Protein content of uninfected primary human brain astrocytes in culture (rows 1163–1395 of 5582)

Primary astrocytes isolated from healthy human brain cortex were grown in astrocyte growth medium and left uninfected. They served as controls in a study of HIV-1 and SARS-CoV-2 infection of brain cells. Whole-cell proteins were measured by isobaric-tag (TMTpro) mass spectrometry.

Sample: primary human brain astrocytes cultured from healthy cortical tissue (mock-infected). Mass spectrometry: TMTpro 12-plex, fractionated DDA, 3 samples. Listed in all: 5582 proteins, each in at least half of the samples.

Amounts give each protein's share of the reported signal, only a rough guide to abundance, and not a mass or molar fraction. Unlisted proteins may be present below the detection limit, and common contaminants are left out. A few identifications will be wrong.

| Gene | Name | Abundance (%) |
| --- | --- | --- |
| SAE1 | SUMO-activating enzyme subunit 1 | 0.017 |
| LUC7L3 | Luc7-like protein 3 | 0.017 |
| H6PD | GDH/6PGL endoplasmic bifunctional protein | 0.017 |
| NDUFA10 | NADH dehydrogenase [ubiquinone] 1 alpha subcomplex subunit 10, mitochondrial | 0.017 |
| TAPBP | Tapasin | 0.017 |
| ELOC | Elongin-C | 0.017 |
| MTREX | Exosome RNA helicase MTR4 | 0.017 |
| SBDS | Ribosome maturation protein SBDS | 0.016 |
| TPP1 | Tripeptidyl-peptidase 1 | 0.016 |
| PACSIN2 | Protein kinase C and casein kinase substrate in neurons protein 2 | 0.016 |
| STIM1 | Stromal interaction molecule 1 | 0.016 |
| STX7 | Syntaxin-7 | 0.016 |
| RAB18 | Ras-related protein Rab-18 | 0.016 |
| RPL38 | Large ribosomal subunit protein eL38 | 0.016 |
| NCLN | BOS complex subunit NCLN | 0.016 |
| PSMD5 | 26S proteasome non-ATPase regulatory subunit 5 | 0.016 |
| STAU1 | Double-stranded RNA-binding protein Staufen homolog 1 | 0.016 |
| SRP72 | Signal recognition particle subunit SRP72 | 0.016 |
| COPS4 | COP9 signalosome complex subunit 4 | 0.016 |
| SRSF9 | Serine/arginine-rich splicing factor 9 | 0.016 |
| DNAJB1 | DnaJ homolog subfamily B member 1 | 0.016 |
| CARS1 | Cysteine--tRNA ligase, cytoplasmic | 0.016 |
| SLIRP | SRA stem-loop-interacting RNA-binding protein, mitochondrial | 0.016 |
| EIF4E | Eukaryotic translation initiation factor 4E | 0.016 |
| ABCF1 | ATP-binding cassette sub-family F member 1 | 0.016 |
| AP3B1 | AP-3 complex subunit beta-1 | 0.016 |
| EIF2S2 | Eukaryotic translation initiation factor 2 subunit 2 | 0.016 |
| IDUA | Alpha-L-iduronidase | 0.016 |
| ILVBL | 2-hydroxyacyl-CoA lyase 2 | 0.016 |
| PLRG1 | Pleiotropic regulator 1 | 0.016 |
| GNAI3 | Guanine nucleotide-binding protein G(i) subunit alpha-3 | 0.016 |
| RPS21 | Small ribosomal subunit protein eS21 | 0.016 |
| DDX42 | ATP-dependent RNA helicase DDX42 | 0.016 |
| ADAM10 | Disintegrin and metalloproteinase domain-containing protein 10 | 0.016 |
| SDF4 | 45 kDa calcium-binding protein | 0.016 |
| SMCHD1 | Structural maintenance of chromosomes flexible hinge domain-containing protein 1 | 0.016 |
| FAM114A1 | Protein NOXP20 | 0.016 |
| UGDH | UDP-glucose 6-dehydrogenase | 0.016 |
| PABPC4 | Polyadenylate-binding protein 4 | 0.016 |
| PGRMC1 | Membrane-associated progesterone receptor component 1 | 0.016 |
| GOLGA2 | Golgin subfamily A member 2 | 0.016 |
| NUP133 | Nuclear pore complex protein Nup133 | 0.016 |
| GOPC | Golgi-associated PDZ and coiled-coil motif-containing protein | 0.016 |
| PSMB6 | Proteasome subunit beta type-6 | 0.016 |
| PSMB4 | Proteasome subunit beta type-4 | 0.016 |
| UQCRQ | Cytochrome b-c1 complex subunit 8 | 0.016 |
| ADAM9 | Disintegrin and metalloproteinase domain-containing protein 9 | 0.016 |
| EDF1 | Endothelial differentiation-related factor 1 | 0.016 |
| CDK5RAP3 | CDK5 regulatory subunit-associated protein 3 | 0.016 |
| RETSAT | All-trans-retinol 13,14-reductase | 0.016 |
| TNS1 | Tensin-1 | 0.016 |
| PCYT1A | Choline-phosphate cytidylyltransferase A | 0.016 |
| ATP6V0A1 | V-type proton ATPase 116 kDa subunit a 1 | 0.015 |
| H1-0 | Histone H1.0 | 0.015 |
| PURA | Transcriptional activator protein Pur-alpha | 0.015 |
| DPP7 | Dipeptidyl peptidase 2 | 0.015 |
| CNDP2 | Cytosolic non-specific dipeptidase | 0.015 |
| ENDOD1 | Endonuclease domain-containing 1 protein | 0.015 |
| PDHX | Pyruvate dehydrogenase protein X component, mitochondrial | 0.015 |
| NPLOC4 | Nuclear protein localization protein 4 homolog | 0.015 |
| RCC2 | Protein RCC2 | 0.015 |
| P3H4 | Endoplasmic reticulum protein SC65 | 0.015 |
| NDUFA6 | NADH dehydrogenase [ubiquinone] 1 alpha subcomplex subunit 6 | 0.015 |
| PIEZO1 | Piezo-type mechanosensitive ion channel component 1 | 0.015 |
| SUPT5H | Transcription elongation factor SPT5 | 0.015 |
| ATP5F1E | ATP synthase F(1) complex subunit epsilon, mitochondrial | 0.015 |
| CAD | Multifunctional protein CAD | 0.015 |
| ABHD12 | Lysophosphatidylserine lipase ABHD12 | 0.015 |
| ACSS3 | Acyl-CoA synthetase short-chain family member 3, mitochondrial | 0.015 |
| AK4 | Adenylate kinase 4, mitochondrial | 0.015 |
| LAMTOR1 | Ragulator complex protein LAMTOR1 | 0.015 |
| LAMA5 | Laminin subunit alpha-5 | 0.015 |
| GNA11 | Guanine nucleotide-binding protein subunit alpha-11 | 0.015 |
| GOLIM4 | Golgi integral membrane protein 4 | 0.015 |
| NDUFV2 | NADH dehydrogenase [ubiquinone] flavoprotein 2, mitochondrial | 0.015 |
| VPS29 | Vacuolar protein sorting-associated protein 29 | 0.015 |
| PRPF3 | U4/U6 small nuclear ribonucleoprotein Prp3 | 0.015 |
| SRP54 | Signal recognition particle subunit SRP54 | 0.015 |
| EHD4 | EH domain-containing protein 4 | 0.015 |
| ACADM | Medium-chain specific acyl-CoA dehydrogenase, mitochondrial | 0.015 |
| DNAJB6 | DnaJ homolog subfamily B member 6 | 0.015 |
| GSS | Glutathione synthetase | 0.015 |
| M6PR | Cation-dependent mannose-6-phosphate receptor | 0.015 |
| ANP32A | Acidic leucine-rich nuclear phosphoprotein 32 family member A | 0.015 |
| SNRPD1 | Small nuclear ribonucleoprotein Sm D1 | 0.015 |
| MAGOH | Protein mago nashi homolog | 0.015 |
| ALPL | Alkaline phosphatase, tissue-nonspecific isozyme | 0.015 |
| TUBB6 | Tubulin beta-6 chain | 0.015 |
| DYNLL1 | Dynein light chain 1, cytoplasmic | 0.015 |
| WFS1 | Wolframin | 0.015 |
| ECI1 | Enoyl-CoA delta isomerase 1, mitochondrial | 0.015 |
| SNX2 | Sorting nexin-2 | 0.015 |
| RPL37A | Large ribosomal subunit protein eL43 | 0.015 |
| DDX18 | ATP-dependent RNA helicase DDX18 | 0.015 |
| MTCH2 | Mitochondrial carrier homolog 2 | 0.015 |
| PC | Pyruvate carboxylase, mitochondrial | 0.015 |
| SDF2 | Stromal cell-derived factor 2 | 0.015 |
| PSPC1 | Paraspeckle component 1 | 0.015 |
| MIA3 | Transport and Golgi organization protein 1 homolog | 0.015 |
| NECTIN2 | Nectin-2 | 0.015 |
| SRP9 | Signal recognition particle 9 kDa protein | 0.015 |
| NOP2 | 28S rRNA (cytosine(4447)-C(5))-methyltransferase | 0.015 |
| VPS45 | Vacuolar protein sorting-associated protein 45 | 0.015 |
| PTPN11 | Tyrosine-protein phosphatase non-receptor type 11 | 0.015 |
| RSU1 | Ras suppressor protein 1 | 0.015 |
| RPL36 | Large ribosomal subunit protein eL36 | 0.015 |
| PRP4K | Serine/threonine-protein kinase PRP4 homolog | 0.015 |
| LAMA4 | Laminin subunit alpha-4 | 0.015 |
| NTM | Neurotrimin | 0.015 |
| YME1L1 | ATP-dependent zinc metalloprotease YME1L1 | 0.015 |
| ACBD3 | Golgi resident protein GCP60 | 0.015 |
| CYRIB | CYFIP-related Rac1 interactor B | 0.015 |
| DEK | Protein DEK | 0.015 |
| ABCB7 | Iron-sulfur clusters transporter ABCB7, mitochondrial | 0.015 |
| CLPX | ATP-dependent clpX-like chaperone, mitochondrial | 0.015 |
| SLC25A6 | ADP/ATP translocase 3 | 0.015 |
| ALG2 | Alpha-1,3/1,6-mannosyltransferase ALG2 | 0.015 |
| DYNC1LI2 | Cytoplasmic dynein 1 light intermediate chain 2 | 0.015 |
| COPS2 | COP9 signalosome complex subunit 2 | 0.015 |
| PPIF | Peptidyl-prolyl cis-trans isomerase F, mitochondrial | 0.015 |
| TBL2 | Transducin beta-like protein 2 | 0.015 |
| LAMB2 | Laminin subunit beta-2 | 0.015 |
| CPSF7 | Cleavage and polyadenylation specificity factor subunit 7 | 0.015 |
| HSDL1 | Inactive hydroxysteroid dehydrogenase-like protein 1 | 0.015 |
| ARGLU1 | Arginine and glutamate-rich protein 1 | 0.015 |
| RMDN1 | Regulator of microtubule dynamics protein 1 | 0.014 |
| GNAQ | Guanine nucleotide-binding protein G(q) subunit alpha | 0.014 |
| EWSR1 | RNA-binding protein EWS | 0.014 |
| EIF3H | Eukaryotic translation initiation factor 3 subunit H | 0.014 |
| ERBIN | Erbin | 0.014 |
| HMGCL | Hydroxymethylglutaryl-CoA lyase, mitochondrial | 0.014 |
| COL8A1 | Collagen alpha-1(VIII) chain | 0.014 |
| PRPF31 | U4/U6 small nuclear ribonucleoprotein Prp31 | 0.014 |
| DDX39B | Spliceosome RNA helicase DDX39B | 0.014 |
| EMD | Emerin | 0.014 |
| BAG2 | BAG family molecular chaperone regulator 2 | 0.014 |
| SF1 | Splicing factor 1 | 0.014 |
| THY1 | Thy-1 membrane glycoprotein | 0.014 |
| MCU | Calcium uniporter protein, mitochondrial | 0.014 |
| NRCAM | Neuronal cell adhesion molecule | 0.014 |
| CRIP2 | Cysteine-rich protein 2 | 0.014 |
| RPLP2 | Large ribosomal subunit protein P2 | 0.014 |
| AP1B1 | AP-1 complex subunit beta-1 | 0.014 |
| MICOS13 | MICOS complex subunit MIC13 | 0.014 |
| CCDC6 | Coiled-coil domain-containing protein 6 | 0.014 |
| CPT2 | Carnitine O-palmitoyltransferase 2, mitochondrial | 0.014 |
| PABPN1 | Polyadenylate-binding protein 2 | 0.014 |
| FAHD1 | Oxaloacetate tautomerase FAHD1, mitochondrial | 0.014 |
| MFSD10 | Major facilitator superfamily domain-containing protein 10 | 0.014 |
| STXBP3 | Syntaxin-binding protein 3 | 0.014 |
| SNRPA1 | U2 small nuclear ribonucleoprotein A' | 0.014 |
| TMED4 | Transmembrane emp24 domain-containing protein 4 | 0.014 |
| UBA6 | Ubiquitin-like modifier-activating enzyme 6 | 0.014 |
| PRKAR1A | cAMP-dependent protein kinase type I-alpha regulatory subunit | 0.014 |
| AP2A2 | AP-2 complex subunit alpha-2 | 0.014 |
| NSFL1C | NSFL1 cofactor p47 | 0.014 |
| CLU | Clusterin | 0.014 |
| BGN | Biglycan | 0.014 |
| SART3 | Spliceosome associated factor 3, U4/U6 recycling protein | 0.014 |
| MTA2 | Metastasis-associated protein MTA2 | 0.014 |
| YBX1 | Y-box-binding protein 1 | 0.014 |
| NIPSNAP1 | Protein NipSnap homolog 1 | 0.014 |
| RAB21 | Ras-related protein Rab-21 | 0.014 |
| CYB5A | Cytochrome b5 | 0.014 |
| YWHAB | 14-3-3 protein beta/alpha | 0.014 |
| CPOX | Oxygen-dependent coproporphyrinogen-III oxidase, mitochondrial | 0.014 |
| DCBLD2 | Discoidin, CUB and LCCL domain-containing protein 2 | 0.014 |
| TRA2A | Transformer-2 protein homolog alpha | 0.014 |
| SLC25A12 | Electrogenic aspartate/glutamate antiporter SLC25A12, mitochondrial | 0.014 |
| NDUFB6 | NADH dehydrogenase [ubiquinone] 1 beta subcomplex subunit 6 | 0.014 |
| RAB5C | Ras-related protein Rab-5C | 0.014 |
| PIGT | GPI-anchor transamidase component PIGT | 0.014 |
| NAP1L1 | Nucleosome assembly protein 1-like 1 | 0.014 |
| CBX1 | Chromobox protein homolog 1 | 0.014 |
| THBS3 | Thrombospondin-3 | 0.014 |
| FKBP14 | Peptidyl-prolyl cis-trans isomerase FKBP14 | 0.014 |
| NAP1L4 | Nucleosome assembly protein 1-like 4 | 0.014 |
| MRPL37 | Large ribosomal subunit protein mL37 | 0.014 |
| TFG | Protein TFG | 0.014 |
| CEMIP2 | Cell surface hyaluronidase CEMIP2 | 0.014 |
| DNM1L | Dynamin-1-like protein | 0.014 |
| ATP6V1H | V-type proton ATPase subunit H | 0.014 |
| GRB2 | Growth factor receptor-bound protein 2 | 0.014 |
| CLTA | Clathrin light chain A | 0.014 |
| OLA1 | Obg-like ATPase 1 | 0.014 |
| NAA15 | N-alpha-acetyltransferase 15, NatA auxiliary subunit | 0.014 |
| SUMF2 | Inactive C-alpha-formylglycine-generating enzyme 2 | 0.014 |
| PFKL | ATP-dependent 6-phosphofructokinase, liver type | 0.014 |
| APP | Amyloid-beta precursor protein | 0.014 |
| DTYMK | Thymidylate kinase | 0.014 |
| PSMB8 | Proteasome subunit beta type-8 | 0.014 |
| SLC25A20 | Mitochondrial carnitine/acylcarnitine carrier protein | 0.014 |
| LMF2 | Lipase maturation factor 2 | 0.014 |
| CAPZA2 | F-actin-capping protein subunit alpha-2 | 0.014 |
| RHOG | Rho-related GTP-binding protein RhoG | 0.014 |
| CSTF3 | Cleavage stimulation factor subunit 3 | 0.014 |
| FAF2 | FAS-associated factor 2 | 0.014 |
| FAM162A | Protein FAM162A | 0.014 |
| ECPAS | Proteasome adapter and scaffold protein ECM29 | 0.014 |
| MICAL2 | [F-actin]-monooxygenase MICAL2 | 0.014 |
| POGLUT1 | Protein O-glucosyltransferase 1 | 0.014 |
| EIF3G | Eukaryotic translation initiation factor 3 subunit G | 0.014 |
| GBF1 | Golgi-specific brefeldin A-resistance guanine nucleotide exchange factor 1 | 0.014 |
| MYADM | Myeloid-associated differentiation marker | 0.013 |
| NSUN2 | RNA cytosine C(5)-methyltransferase NSUN2 | 0.013 |
| AEBP1 | Adipocyte enhancer-binding protein 1 | 0.013 |
| GDI1 | Rab GDP dissociation inhibitor alpha | 0.013 |
| TMEM33 | Transmembrane protein 33 | 0.013 |
| AGPS | Alkyldihydroxyacetonephosphate synthase, peroxisomal | 0.013 |
| RBM3 | RNA-binding protein 3 | 0.013 |
| RER1 | Protein RER1 | 0.013 |
| ADPGK | ADP-dependent glucokinase | 0.013 |
| LARP1 | La-related protein 1 | 0.013 |
| TMPO | Lamina-associated polypeptide 2, isoforms beta/gamma | 0.013 |
| S100A13 | Protein S100-A13 | 0.013 |
| CLPTM1 | Putative lipid scramblase CLPTM1 | 0.013 |
| NUP210 | Nuclear pore membrane glycoprotein 210 | 0.013 |
| CD47 | Leukocyte surface antigen CD47 | 0.013 |
| XPNPEP1 | Xaa-Pro aminopeptidase 1 | 0.013 |
| PSMB3 | Proteasome subunit beta type-3 | 0.013 |
| SRSF10 | Serine/arginine-rich splicing factor 10 | 0.013 |
| NOP10 | H/ACA ribonucleoprotein complex subunit 3 | 0.013 |
| PGAM5 | Serine/threonine-protein phosphatase PGAM5, mitochondrial | 0.013 |
| DNASE2 | Deoxyribonuclease-2-alpha | 0.013 |
| BLVRA | Biliverdin reductase A | 0.013 |
| MRPL11 | Large ribosomal subunit protein uL11m | 0.013 |
| CYC1 | Cytochrome c1, heme protein, mitochondrial | 0.013 |
| HGS | Hepatocyte growth factor-regulated tyrosine kinase substrate | 0.013 |
| NAPA | Alpha-soluble NSF attachment protein | 0.013 |
| DYNC1I2 | Cytoplasmic dynein 1 intermediate chain 2 | 0.013 |
| POGLUT2 | Protein O-glucosyltransferase 2 | 0.013 |
| TSG101 | Tumor susceptibility gene 101 protein | 0.013 |
| PLAU | Urokinase-type plasminogen activator | 0.013 |